TEK – Angiopoietin-1 receptor, Homo sapiens

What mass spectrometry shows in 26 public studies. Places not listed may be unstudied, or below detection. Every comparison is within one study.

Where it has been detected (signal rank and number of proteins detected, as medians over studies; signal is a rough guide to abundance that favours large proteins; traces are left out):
lentoid bodies; #2300 of 8700 (1 study)
EA.hy926 cells; #2300 of 7900 (2 studies)
brain microvascular endothelial cells; #2200 of 6500 (2 studies, 1900 to 2400)
aortic endothelial cells; #2600 of 8600 (1 study)
HUVEC; #2400 of 7500 (4 studies, 1600 to 5200)
iPSC-derived endothelial cells; #2300 of 6700 (1 study)
kidney endothelial cells; #2700 of 8500 (1 study)
dermal lymphatic endothelial cells; #2100 of 4600 (1 study)
endothelial cells; #2100 of 4300 (1 study)
cardiac endothelial cells; #3000 of 8400 (1 study)
liver endothelial cells; #3000 of 8400 (1 study)
lung endothelial cells; #3000 of 8500 (1 study)
blood outgrowth endothelial cells; #3200 of 8300 (1 study)
brain endothelial cells; #3200 of 8500 (1 study)
coronary artery endothelial cells; #2500 of 4800 (1 study)
endothelial colony forming cells; #3400 of 8300 (1 study)
dermal microvascular endothelial cells; #3100 of 6500 (1 study)
umbilical vein endothelial cells; #3000 of 5900 (3 studies, 910 to 3200)
liver sinusoidal endothelial cells; #3600 of 6800 (1 study)
heart left ventricle; #3800 of 6800 (2 studies, 2800 to 4900)
induced pluripotent stem cells; #5500 of 8500 (2 studies, 4900 to 6200)
embryoid bodies; #6400 of 9500 (1 study)

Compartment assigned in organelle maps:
plasma membrane; SGBS preadipocytes

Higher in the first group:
primary human coronary artery endothelial cells cultured for 7 days; 1% O2 vs 20% O2 for 7 days: 2.1× (n=5)
primary human retinal endothelial cells; miR-143 mimic vs scrambled control miRNA: 1.5× (n=4)
human umbilical vein endothelial cells (HUVEC) cultured under flow or static conditions; laminar shear stress vs static: 1.9× (n=4)
human umbilical vein endothelial cells (HUVEC) cultured under flow or static conditions; laminar vs oscillatory shear stress: 2× (n=4)

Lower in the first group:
embryoid bodies differentiated from human HS980 embryonic stem cells vs human HS980 embryonic stem cells; embryoid body differentiation vs undifferentiated stem cells: 1.7× (n=3)
human HFFF-TERT fibroblasts, cell-surface glycoprotein enrichment; vaccinia virus infection (18 h) vs mock: 1.7× (n=2)

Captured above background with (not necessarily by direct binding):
GFP-Trap pull-downs from lentivirally transduced human HUVECs; mEGFP-SEC22B pull-down vs mEGFP alone pull-down: 8.6× (n=3)

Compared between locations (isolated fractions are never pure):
Homo sapiens; immortalized HCMEC/D3 cells vs primary HBMVEC: 13× lower (n=3)
Homo sapiens; HUVECs vs iPSCs: 6× higher (n=3)
Homo sapiens trophectoderm stem cells; extracellular vesicles vs whole cell lysate: quantified only in EVs (n=6)